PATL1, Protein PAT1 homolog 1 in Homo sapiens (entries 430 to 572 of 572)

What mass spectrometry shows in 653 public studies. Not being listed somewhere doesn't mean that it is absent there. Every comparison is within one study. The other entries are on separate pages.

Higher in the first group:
- EBV infection (28 days) vs uninfected, in primary B cells isolated from human peripheral blood and cultured: 1.7-fold (n=3)
- triple-negative breast tumor vs matched adjacent non-tumor tissue, in surgically resected breast tissue from patients with triple-negative breast cancer: 2.2-fold (n=9)
- BT-549 triple-negative breast cancer cells vs non-tumorigenic MCF-10A cells, in human BT-549 breast cancer cells vs human MCF-10A breast epithelial cells: 4.1-fold (n=9)
- 3D culture vs 2D culture, in human C3A hepatocellular carcinoma cells: 1.6-fold (n=3)
- SARS-CoV-2 infection (24 h) vs mock, in human Calu-3 cells: 1.5-fold (n=3)
- alpha variant SARS-CoV-2 (7 days) vs not infected, in human Calu-3 lung adenocarcinoma cells: 1.4-fold (n=3)
- indisulam (24 h) vs DMSO, in human HCT116 cells: 2.1-fold (n=6)
- HCMV infection (48 h) vs mock, in ZAP knockout cells, in human HFF-1 foreskin fibroblasts: 2-fold (n=4)
- HCMV infection (72 h) vs mock, in ZAP knockout cells, in human HFF-1 foreskin fibroblasts: 1.7-fold (n=4)
- 3T3-L1A-derived extracellular vesicles (2 µg/ml, 48 h) vs untreated, in human MCF-7 breast cancer cells: 1.6-fold (n=9)
- MDA-MB-231 triple-negative breast cancer cells vs non-tumorigenic MCF-10A cells, in human MDA-MB-231 breast cancer cells vs human MCF-10A breast epithelial cells: 4.1-fold (n=9)
- IGF1 supplementation vs none, day 3 of differentiation, in primary human myotubes differentiated in culture from skeletal muscle myoblasts in serum-free medium: 2-fold (n=4)
- IGF1 supplementation vs none, day 7 of differentiation, in primary human myotubes differentiated in culture from skeletal muscle myoblasts in serum-free medium: 2.5-fold (n=4)
- IGF1 supplementation vs none, day 10 of differentiation, in primary human myotubes differentiated in culture from skeletal muscle myoblasts in serum-free medium: 2.8-fold (n=4)
- STAU1 knockdown vs control, in human RD embryonal rhabdomyosarcoma cells: 2.2-fold (n=3)
- H2O2 (60 min) vs untreated, in chromatin fraction of human U2OS cells: 1.8-fold (n=4)

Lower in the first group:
- PeS-9 (4 µM, 48 h) vs DMSO vehicle, in human 22Rv1 prostate cancer cells: 2.1-fold (n=3)
- bleomycin (60 ug/mL, 72 h) vs DMSO control, in human A549 lung adenocarcinoma cells: 1.6-fold (n=5)
- osteogenic induction for 14 days vs growth medium (day 0), mock control cells, in human ASC/TERT1 adipose-derived mesenchymal stem cells carrying an empty vector: 1.6-fold (n=3)
- cortical organoids (IDMA medium) vs undifferentiated iPSCs, in 10-week cortical organoids differentiated from human induced pluripotent stem cells vs human induced pluripotent stem cells (UCLiOO017-A-1 line): 2.1-fold (n=3)
- cortical organoids (BrainPhys medium) vs undifferentiated iPSCs, in 10-week cortical organoids differentiated from human induced pluripotent stem cells vs human induced pluripotent stem cells (UCLiOO017-A-1 line): 7-fold (n=3)
- MG132 vs DMSO in complete medium, in human HEK293T cells: 1.9-fold (n=4)
- MG132 vs DMSO in cysteine-free medium, in human HEK293T cells: 2-fold (n=4)
- Torin2 (24 h) vs DMSO, in human HMC3 microglial cells: 1.7-fold (n=3)
- day 7 of neuronal induction vs undifferentiated iPSCs, in human iPSC-derived cells carrying doxycycline-inducible NGN2, cultured feeder-free: 1.6-fold (n=3)
- iPSC 201B7 vs parental dermal fibroblasts, in human induced pluripotent stem cells 201B7 vs human dermal fibroblasts HDF1388 in culture: 1.8-fold (n=3)
- day 7 of neuronal differentiation vs undifferentiated iPSCs, in human KOLF2.1J iPSCs differentiated into neurons in culture: 2.5-fold (n=5)
- day 10 of neuronal differentiation vs undifferentiated iPSCs, in human KOLF2.1J iPSCs differentiated into neurons in culture: 1.9-fold (n=5)
- day 14 of neuronal differentiation vs undifferentiated iPSCs, in human KOLF2.1J iPSCs differentiated into neurons in culture: 1.8-fold (n=5)
- day 21 of neuronal differentiation vs undifferentiated iPSCs, in human KOLF2.1J iPSCs differentiated into neurons in culture: 2.2-fold (n=5)
- day 28 of neuronal differentiation vs undifferentiated iPSCs, in human KOLF2.1J iPSCs differentiated into neurons in culture: 2.7-fold (n=5)
- day 5 vs day 0 of doxycycline-induced NGN3 differentiation, in human NGN3-inducible iPSC-derived neurons (NGN3m line) differentiated in culture: quantified only in Day 0 (n=3)
- day 5 vs day 3 of doxycycline-induced NGN3 differentiation, in human NGN3-inducible iPSC-derived neurons (NGN3m line) differentiated in culture: quantified only in Day 3 (n=3)
- apical-out suspension culture vs Matrigel culture, both in differentiation medium for 6 days, in human jejunal enteroids derived from adult stem cells: 1.8-fold (n=4)
- LNCaP prostate cancer cells vs benign RWPE-1 cells, both in MEM, in human LNCaP prostate cancer cells vs human RWPE-1 benign prostate epithelial cells: 1.9-fold (n=3)
- CL1-5 cell line vs CL1-0 cell line, in membrane proteins from human lung adenocarcinoma cell lines: 1.5-fold (n=3)
- NEDD4 siRNA knockdown vs control siRNA, in human MDA-MB-231 breast cancer cells: 1.3-fold (n=3)
- palbociclib (7 days) vs DMSO, in serum-containing medium, in human MDA-MB-231 breast cancer cells: 1.4-fold (n=2)
- palbociclib (7 days) vs DMSO, serum-free medium for the last 24 h, in human MDA-MB-231 breast cancer cells: 1.5-fold (n=3)
- miR-143 mimic vs scrambled control miRNA, in primary human retinal endothelial cells: 1.6-fold (n=4)
- FT671 vs DMSO, undifferentiated, in human SH-SY5Y neuroblastoma cells: 1.6-fold (n=3)
- 20 nm ammonium gold nanoparticles (15 µg/mL, 24 h) vs untreated, in undifferentiated human THP-1 monocytic cells: 1.8-fold (n=3)

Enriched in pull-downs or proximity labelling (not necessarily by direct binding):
- m6A-methylated ARE probe vs unmethylated probe, in RNA probe (GGACU-UUAUU ARE motif) pull-downs from lysates of activated human T cells: 5-fold (n=4, technical repeats)
- modified AMANZI A RNA pull-down vs sense control RNA pull-down, in RNA pull-downs from nuclear extract of human cultured cells: quantified only in AMANZI A modified (n=3)
- unmodified AMANZI A RNA pull-down vs sense control RNA pull-down, in RNA pull-downs from nuclear extract of human cultured cells: quantified only in AMANZI A unmodified (n=3)
- XRN1 pull-down vs GFP pull-down, mock-infected, in immunoprecipitates from cultured human cells: quantified only in XRN1 mock (n=2)
- XRN1 pull-down vs GFP pull-down, Sindbis virus-infected, in immunoprecipitates from cultured human cells: quantified only in XRN1 SINV (n=3)
- 2'MOE phosphorothioate SSO pull-down vs beads alone, in streptavidin bead pull-downs from lysates of differentiated human KM571 muscle cells: quantified only in 2'MOE SSO (n=3)
- tcDNA phosphorothioate SSO pull-down vs beads alone, in streptavidin bead pull-downs from lysates of differentiated human KM571 muscle cells: quantified only in tcDNA SSO (n=3)
- tcDNA TSB-C1 pull-down vs beads alone, in streptavidin bead pull-downs from lysates of differentiated human KM571 muscle cells: quantified only in tcDNA TSB-C1 (n=3)
- RNA1.2 sense probe vs antisense probe, in lncRNA RAP-MS pull-downs from human foreskin fibroblasts lytically infected with HCMV Toledo: quantified only in RNA1.2 sense (n=2)
- RNA4.9 sense probe vs antisense probe, in lncRNA RAP-MS pull-downs from human foreskin fibroblasts lytically infected with HCMV Toledo: quantified only in RNA4.9 sense (n=2)
- UV crosslinked vs non-crosslinked, in poly(A) RNA-bound proteins from mitochondria isolated from 4-thiouridine-labelled human HEK293e cells: 16-fold (n=6)
- wild-type TTP-APEX2 pull-down vs GFP-APEX2 pull-down, in streptavidin pull-downs of APEX2-labelled proteins from human HEK293 cells expressing APEX2-fused constructs: 5.1-fold (n=3)
- HA-miniTurboID-DPP9 S730A pull-down vs cells without bait, both with thapsigargin, in streptavidin pull-downs of biotinylated proteins from human HEK293 DPP9 knockout Flp-In T-REx cells: 7.3-fold (n=2)
- TurboID-RNF10 (24 h) pull-down vs TurboID-eGFP (6 h induction) pull-down, in streptavidin pull-downs of biotinylated proteins from human HEK293 Flp-In cells expressing TurboID-RNF10 vs streptavidin pull-downs of biotinylated proteins from human HEK293 Flp-In cells expressing TurboID-eGFP: 2.6-fold (n=3)
- wild-type eGFP-FUS co-IP vs FLAG-eGFP control co-IP, in anti-GFP co-IPs from human HEK293T cells expressing eGFP-tagged proteins: quantified only in WT FUS (n=3)
- BirA-SMN vs BirA alone, in streptavidin pull-downs of biotinylated proteins from human HEK293T cells expressing BirA fusions: 19-fold (n=3)
- TRMT112-BirA* pull-down vs BirA* alone, in BioID streptavidin pull-downs from human HEK293T cells: 2.7-fold (n=5)
- TRMT112-BirA* pull-down vs eGFP-BirA*, in BioID streptavidin pull-downs from human HEK293T cells: 2.5-fold (n=5)
- Af1521 beads vs empty beads, with wild-type PARP14 expressed, in Af1521 macrodomain pull-downs from human HEK293T cells expressing YFP-PARP14 vs empty control-bead pull-downs from human HEK293T cells expressing YFP-PARP14: 2.4-fold (n=5, technical repeats)
- Af1521 beads vs empty beads, with macrodomain 1 mutant PARP14 expressed, in Af1521 macrodomain pull-downs from human HEK293T cells expressing YFP-PARP14 vs empty control-bead pull-downs from human HEK293T cells expressing YFP-PARP14: 2.6-fold (n=5, technical repeats)
- wild-type TTP-APEX2 pull-down vs GFP-APEX2 control, in streptavidin pull-downs of APEX2-labelled proteins from doxycycline-induced human HEK293T cells expressing APEX2 fusion constructs: 4.9-fold (n=3)
- wild-type ZFP36L1-APEX2 pull-down vs GFP-APEX2 control, in streptavidin pull-downs of APEX2-labelled proteins from human HEK293T cells expressing APEX2 fusion constructs: 2.5-fold (n=3)
- GFP-WDFY2 pull-down vs GFP alone, in GFP-Trap pull-downs from human hTERT-RPE1 cells stably expressing GFP-WDFY2 vs GFP-Trap pull-downs from human hTERT-RPE1 cells stably expressing GFP: quantified only in GFP-WDFY2 (n=3)
- Kv1.3-TurboID fusion pull-down vs non-TurboID control pull-down, in streptavidin pull-downs of biotinylated proteins from human Jurkat T cells: quantified only in Kv1.3-TurboID (n=3)
- UltraID-MALT1 wild type vs UltraID-P2A-MALT1 control, in streptavidin pull-downs of biotin-labelled proteins from MALT1-knockout Jurkat cells reconstituted with UltraID constructs: quantified only in UltraID-MALT1 wt (n=3)
- BirA-TAZ pull-down vs BirA empty, in streptavidin BioID pull-downs from human LX-2 hepatic stellate cells: quantified only in BirA-TAZ (n=3)
- UV crosslinked vs non-crosslinked, in RNA-binding protein eRIC pull-downs from cultured patient-derived human osteosarcoma cells: 3.7-fold (n=8)
- TurboID-TRIM52 pull-down vs TurboID-EGFP pull-down, both untreated, in streptavidin pull-downs of biotinylated proteins from human RKO cells expressing TurboID-TRIM52 vs streptavidin pull-downs of biotinylated proteins from human RKO cells expressing TurboID-EGFP: 7.4-fold (n=3)
- TurboID-TRIM52 pull-down vs TurboID-EGFP pull-down, both with epoxomicin, in streptavidin pull-downs of biotinylated proteins from human RKO cells expressing TurboID-TRIM52 vs streptavidin pull-downs of biotinylated proteins from human RKO cells expressing TurboID-EGFP: 2.8-fold (n=3)
- poly(A:U) vs poly(U), in nucleic acid affinity pull-downs from lysates of human THP-1 cells: 2.1-fold (n=4)
- 5' cap0 dsRNA vs 5' hydroxyl dsRNA, in nucleic acid affinity pull-downs from lysates of human THP-1 cells: 23-fold (n=4)
- YFP-PML pull-down vs wild-type control pull-down, both untreated, in anti-GFP nanobody pull-downs from nuclear extracts of human U2OS cells: quantified only in YFP-PML untreated (n=4)
- G3BP1-APEX vs NES-APEX pull-down, both with QUMA-1 and arsenate stress, in streptavidin pull-downs of APEX-biotinylated proteins from tetracycline-induced human U2OS cells under sodium arsenate stress: 2.1-fold (n=4)
- MX2-TurboID fusion vs TurboID released from MX2 (T2A control), no interferon, in streptavidin pull-downs of biotinylated proteins from human U87-MG cells expressing doxycycline-induced MX2 constructs with TurboID: 3.6-fold (n=4)
- MX2-TurboID fusion vs TurboID released from MX2 (T2A control), both infected with HSV-1, in streptavidin pull-downs of biotinylated proteins from human U87-MG cells expressing doxycycline-induced MX2 constructs with TurboID: 3.5-fold (n=4)

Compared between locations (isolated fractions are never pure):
- cultured fibroblasts vs cultured keratinocytes, in Homo sapiens: 6.9-fold higher (n=5)
- HCT116 vs HCT15 cells, both with BSA vehicle, in Homo sapiens: 3.5-fold lower (n=6)
- microsomes vs cell lysate, in human HEK293T cells expressing cleavable epitope-tagged REEP5: 1.3-fold lower (n=3)
- HepG2 cells vs PH5CH hepatocytes, in Homo sapiens: 1.7-fold lower (n=3)
- Huh-7 Lunet hepatoma cells vs HEK293 cells, in Homo sapiens: 2.1-fold higher (n=4)
- nucleus vs whole cell input, in human neural stem cells: 2-fold lower (n=4)
- nucleus vs cytosol, in human neural stem cells: 2.3-fold lower (n=4)

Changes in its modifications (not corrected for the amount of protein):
- S120 phosphorylation (Q86TB9): 30 min anti-IgM stimulation vs unstimulated, both with DMSO solvent, in human BL-2 Burkitt lymphoma cells: 1.3-fold higher (n=2)
- S120 phosphorylation (Q86TB9): 10% serum (10 min) vs untreated, in human cardiac myocytes (HCM) in culture: 1.9-fold higher (n=4)
- S120 phosphorylation (Q86TB9): 10% serum (10 min) vs untreated, in human HaCaT cells: 2.4-fold higher (n=4)
- S120 phosphorylation (Q86TB9): 10% serum (10 min) vs untreated, in human HepG2 cells: 1.7-fold higher (n=4)
- S120 phosphorylation (Q86TB9): 10% serum (10 min) vs untreated, in human ML-1 cells: 1.5-fold higher (n=4)
- S120 phosphorylation (Q86TB9): okadaic acid vs untreated, in human retinal pigment epithelial cells: 2.4-fold higher (n=3)
- S177 phosphorylation (Q86TB9): hypoxia and glucose deprivation vs normoxia and glucose-replete, in human 5637 bladder cancer cells: 1.9-fold higher (n=3)
- S177 phosphorylation (Q86TB9): CRP-XL (10 µg/ml, 5 min) vs resting, in washed blood platelets from healthy adult volunteers: 1.5-fold lower (n=5)
- S177 phosphorylation (Q86TB9): SCF (8 min) vs untreated, in human skin-derived mast cells cultured from skin: 2.7-fold lower (n=3)
- S179 phosphorylation (Q86TB9): CT45 siRNA vs control siRNA, carboplatin, in human 59M ovarian cancer cells: 1.9-fold higher (n=4)
- S179 phosphorylation (Q86TB9): HBSS starvation (1 h) vs fed DMEM, in human A549 cells: 3.2-fold higher (n=6)
- S179 phosphorylation (Q86TB9): cardiac progenitor cell EVs (30 min) vs PBS, in human HMEC-1 microvascular endothelial cells: 1.7-fold lower (n=3)
- S179 phosphorylation (Q86TB9): activation for 6 h vs unstimulated, in human Jurkat T cells: 1.6-fold lower (n=3)
- S179 phosphorylation (Q86TB9): lapatinib (24 h) vs DMSO, in human OE19 oesophageal adenocarcinoma cells: 2.1-fold higher (n=3)
- S179 phosphorylation (Q86TB9): cisplatin for 24 h vs untreated, V5-CT45 cells, in human OVCAR5 ovarian cancer cells: 1.7-fold higher (n=4)
- S179 phosphorylation (Q86TB9): DYRK1A(WT)-SFB overexpression vs parental, in human RPE-1 retinal pigment epithelial cells: 1.7-fold lower (n=4)
- S179 phosphorylation (Q86TB9): kinase-dead DYRK1A(K188R)-SFB vs wild-type DYRK1A-SFB overexpression, in human RPE-1 retinal pigment epithelial cells: 1.7-fold higher (n=4)
- S179 phosphorylation (Q86TB9): 2 µM rosiglitazone vs solvent control, in differentiated human SGBS adipocytes at day 12: 2-fold higher (n=4)
- S179 phosphorylation (Q86TB9): differentiated adipocytes (solvent) vs preadipocytes, in differentiated human SGBS adipocytes at day 12 vs human SGBS preadipocytes: 2-fold lower (n=4)
- S179 phosphorylation (Q86TB9): SCF (8 min) vs untreated, in human skin-derived mast cells cultured from skin: 1.6-fold lower (n=3)
- S179 phosphorylation (Q86TB9): SCF (30 min) vs untreated, in human skin-derived mast cells cultured from skin: 1.9-fold lower (n=3)
- S179 phosphorylation (Q86TB9): SCF (8 min) vs untreated, in human skin-derived mast cells cultured from foreskin tissue: 1.6-fold lower (n=3)
- S179 phosphorylation (Q86TB9): SCF (30 min) vs untreated, in human skin-derived mast cells cultured from foreskin tissue: 1.9-fold lower (n=3)
- S179 phosphorylation (Q86TB9): additional 10% serum (10 min) vs untreated, in human SU-DHL-4 cells: 2-fold higher (n=4)
- S179 and/or S184 phosphorylation (Q86TB9): 1Ins analog (10 nM, 15 min) vs unstimulated, in human SH-SY5Y neuroblastoma cells, serum-starved for 4 h: 3.7-fold higher (n=6)
- S184 phosphorylation (Q86TB9): hypoxia and glucose deprivation vs normoxia and glucose-replete, in human 5637 bladder cancer cells: 2-fold lower (n=3)
- S184 phosphorylation (Q86TB9): CT45 siRNA vs control siRNA, carboplatin, in human 59M ovarian cancer cells: 1.7-fold higher (n=4)
- S184 phosphorylation (Q86TB9): HBSS starvation (1 h) vs fed DMEM, in human A549 cells: 4.1-fold lower (n=6)
- S184 phosphorylation (Q86TB9): Salmonella infection (30 min) vs uninfected, in human HCT116 cells: 1.5-fold lower (n=3)
- S184 phosphorylation (Q86TB9): cisplatin for 24 h vs untreated, V5-CT45 cells, in human OVCAR5 ovarian cancer cells: 2.4-fold higher (n=4)
- S184 phosphorylation (Q86TB9): USP7 inhibitor (4 h) vs untreated, in human retinal pigment epithelial cells: 1.4-fold higher (n=2)
- S184 phosphorylation (Q86TB9): SCF (8 min) vs untreated, in human skin-derived mast cells cultured from skin: 5.9-fold higher (n=3)
- S184 phosphorylation (Q86TB9): SCF (30 min) vs untreated, in human skin-derived mast cells cultured from skin: 6-fold higher (n=3)
- S184 phosphorylation (Q86TB9): SCF (8 min) vs untreated, in human skin-derived mast cells cultured from foreskin tissue: 5.9-fold higher (n=3)
- S184 phosphorylation (Q86TB9): SCF (30 min) vs untreated, in human skin-derived mast cells cultured from foreskin tissue: 6-fold higher (n=3)
- S184 phosphorylation (Q86TB9): additional 10% serum (10 min) vs untreated, in human SU-DHL-4 cells: 2.2-fold higher (n=4)
- S184 phosphorylation (Q86TB9): hypoxia and glucose deprivation vs normoxia and glucose-replete, in human T24 bladder cancer cells: 2.7-fold lower (n=3)
- S278 phosphorylation (Q86TB9): 10% serum (10 min) vs untreated, in human HaCaT cells: 2.4-fold lower (n=4)
- S278 phosphorylation (Q86TB9): DYRK1B-SFB overexpression (doxycycline, 36 h) vs DYRK1B control line, in human RPE1 epithelial cells: 2.5-fold higher (n=2)
- S291 phosphorylation (Q86TB9): 30 min anti-IgM stimulation vs unstimulated, both with DMSO solvent, in human BL-2 Burkitt lymphoma cells: 3.1-fold lower (n=2)
- S291 phosphorylation (Q86TB9): vvDD-IL2 vaccinia virus infection vs mock, in human PANC-1 pancreatic carcinoma cells: 1.7-fold lower (n=4)
- S387 phosphorylation (Q86TB9): 30 min anti-IgM stimulation vs unstimulated, both with DMSO solvent, in human BL-2 Burkitt lymphoma cells: 1.8-fold higher (n=2)
- T178 phosphorylation (Q86TB9): CRP-XL (10 µg/ml, 5 min) vs resting, in washed blood platelets from healthy adult volunteers: 1.6-fold lower (n=5)
- T178 phosphorylation (Q86TB9): Salmonella infection for 2 h vs 30 min, in human HCT116 cells: 1.5-fold lower (n=3)
- T194 phosphorylation (Q86TB9): hypoxia and glucose deprivation vs normoxia and glucose-replete, in human 5637 bladder cancer cells: 2.7-fold lower (n=3)
- T194 phosphorylation (Q86TB9): 30 min anti-IgM stimulation vs unstimulated, both with DMSO solvent, in human BL-2 Burkitt lymphoma cells: 1.4-fold lower (n=2)
- T194 phosphorylation (Q86TB9): rapamycin vs DMSO, both with anti-IgM, in human BL-2 Burkitt lymphoma cells: 2-fold lower (n=2)
- T194 phosphorylation (Q86TB9): calcium ionophore-derived EVs (30 min) vs PBS, in human HMEC-1 microvascular endothelial cells: 1.8-fold higher (n=3)
- T194 phosphorylation (Q86TB9): copanlisib (24 h) vs vehicle control (24 h), in human pancreatic ductal adenocarcinoma cells: 2.2-fold lower (n=3)
- T194 phosphorylation (Q86TB9): copanlisib plus subasumstat (24 h) vs vehicle control (24 h), in human pancreatic ductal adenocarcinoma cells: 2.1-fold lower (n=3)
- T194 phosphorylation (Q86TB9): okadaic acid vs untreated, in human retinal pigment epithelial cells: 1.9-fold higher (n=3)
- T194 phosphorylation (Q86TB9): 2 µM rosiglitazone vs solvent control, in differentiated human SGBS adipocytes at day 12: 2-fold lower (n=4)
- T194 phosphorylation (Q86TB9): differentiated adipocytes (solvent) vs preadipocytes, in differentiated human SGBS adipocytes at day 12 vs human SGBS preadipocytes: 9.3-fold lower (n=4)
- T194 phosphorylation (Q86TB9): SCF (8 min) vs untreated, in human skin-derived mast cells cultured from skin: 3.3-fold higher (n=3)
- T194 phosphorylation (Q86TB9): SCF (30 min) vs untreated, in human skin-derived mast cells cultured from skin: 3.9-fold higher (n=3)
- T194 phosphorylation (Q86TB9): SCF (8 min) vs untreated, in human skin-derived mast cells cultured from foreskin tissue: 3.3-fold higher (n=3)
- T194 phosphorylation (Q86TB9): SCF (30 min) vs untreated, in human skin-derived mast cells cultured from foreskin tissue: 3.9-fold higher (n=3)
- T194 phosphorylation (Q86TB9): MRTX1257 (24 h) vs DMSO, in human SW837 colorectal cancer cells: 1.6-fold lower (n=4)
- T194 phosphorylation (Q86TB9): hypoxia and glucose deprivation vs normoxia and glucose-replete, in human T24 bladder cancer cells: 3.7-fold lower (n=3)